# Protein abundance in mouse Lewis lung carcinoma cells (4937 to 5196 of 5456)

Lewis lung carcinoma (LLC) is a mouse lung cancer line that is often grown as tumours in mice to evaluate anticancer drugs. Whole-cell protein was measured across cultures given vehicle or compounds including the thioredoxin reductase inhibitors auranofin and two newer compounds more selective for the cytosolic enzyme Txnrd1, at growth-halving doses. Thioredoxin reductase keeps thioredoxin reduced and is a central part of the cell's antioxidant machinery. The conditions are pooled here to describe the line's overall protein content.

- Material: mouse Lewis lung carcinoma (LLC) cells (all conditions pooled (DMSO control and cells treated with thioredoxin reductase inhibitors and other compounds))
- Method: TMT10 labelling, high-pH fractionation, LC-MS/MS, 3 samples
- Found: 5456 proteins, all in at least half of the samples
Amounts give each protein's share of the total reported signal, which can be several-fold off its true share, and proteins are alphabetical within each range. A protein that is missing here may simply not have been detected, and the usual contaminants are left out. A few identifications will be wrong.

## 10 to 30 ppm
- Abcb6
- Abcb8
- Adar
- Aebp1
- Aida
- Akap2
- Alg10b
- Amotl1
- Ap5z1
- Atf1
- Atp2c1
- Atxn7l3b
- B3glct
- Borcs6
- Brap
- Brca1
- Brms1l
- Bsdc1
- Camlg
- Casc3
- Castor1
- Ccdc59
- Ccnb2
- Ccnyl1
- Cdc26
- Cdkal1
- Cgn
- Chac2
- Ciao2b
- Cilp2
- Clasrp
- Clcc1
- Cmc2
- Cmtr2
- Cnot6l
- Csf1
- Dag1
- Dapk3
- Dcaf6
- Decr2
- Dgke
- Dhrs13
- Dnajc16
- Dpy30
- DSCC1
- Dtd1
- Elof1
- Emc6
- Emilin2
- Eml3
- Entpd5
- Erich1
- Fads1
- Fam117b
- Fam171a2
- Fbxl8
- Fbxo38
- Fkbpl
- Foxred1
- FRRS1
- Gabpb1
- Gigyf1
- Gli3
- Golm1
- Gpat3
- Gpn1
- Gpn3
- Gsta1/Gsta2
- Gtpbp3
- Hacl1
- Hax1
- Hdhd3
- Impact
- Ing1
- L3mbtl3
- Lrrc14
- Ly6c1/Ly6c2
- Madd
- Map6
- Mettl17
- Mfap3/Mfap3l
- Mkrn2
- Mmaa
- Mrgbp
- Mrpl54
- Msh3
- Mtnd4
- Mylk
- Ngly1
- Nmnat3
- Nsmce4a
- Nudt16
- P3h3
- Pank3
- Pank4
- Paxip1
- Pcf11
- Pcif1
- Pdf
- Pign
- Pigu
- Pik3r2
- Pinx1
- Pja2
- Plaur
- Plekhg3
- Polr2d
- Polr3e
- Ppt2
- Rab13
- Rassf8
- Rcbtb2
- Retreg2
- Rmc1
- Rnaseh1
- Rnaseh2c
- Rpap1
- Rxrb
- Sdc2
- Sepsecs
- Sfxn2
- Sgtb
- Slc39a14
- Slc39a6
- Slitrk4
- Stk4
- Sumo3
- Syde1
- Tbc1d17
- Tbck
- Tenm4
- Tent4b
- Tet2
- Tgs1
- Tlk1
- Tmbim6
- Tmcc3
- Tmed3
- Tmem115
- Tmem167b
- Tmem177
- Tmem181a
- Tmem259
- Tmem41b
- Tmem65
- Tmem70
- Tnfrsf10b
- Tom1l2
- Tprg1l
- Trim11
- Trip4
- Tsc1
- Tspan4
- Ubac2
- Ube2a
- Unc119
- Uxs1
- Vcpkmt
- Vipas39
- Vps4a
- Wdr45
- Wdr59
- Wdsub1
- Zfp9
- Znf281
- Znf593
- Znf608
- Zswim8

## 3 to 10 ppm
- Adat1
- Adat3
- Adck5
- Alg9
- Ambra1
- Atp2b2
- Atp6ap2
- Bmi1
- Ccdc61
- Cd276
- Cd68
- Cdyl
- Cep350
- Cfap418
- Chek1
- Coa6
- Cop1
- Custos
- Dck
- Dennd2a
- Dguok
- Dock4
- Egln1
- Espn
- Ess2
- Fadd
- Faim
- Fam76a
- Gabarap
- Gemin8
- Glipr2
- Hdac8
- Hectd3
- Iffo2
- Ift27
- Ino80
- Ints15
- Lgalsl
- Lipt2
- Lpin1
- Lrsam1
- Malsu1
- Mapk6
- Med19
- Med22
- Mga
- Mindy2
- Mitf
- Mocs3
- Mtrfr
- Mzt2
- Ncaph2
- Ncs1
- Ndufaf3
- Ndufaf4
- Nf2
- Nthl1
- Ocrl
- Osbpl5
- Pafah2
- Phc3
- Pithd1
- Plcd1
- Polr3h
- Ptpn14
- Rasal2
- Rb1cc1
- rp9
- Sec61g
- Serinc1
- Serinc3
- Siae
- Taf12
- Taf3
- Terf2
- Tfe3
- Tm9sf1
- Tmem237
- Traf7
- Trip6
- Uqcr10
- Uros
- Usf2
- Usp45
- Vezt
- Vps13d
- Vps37b
- Wdr41
- Yif1b
- Zcrb1
- Znf346
- Znf516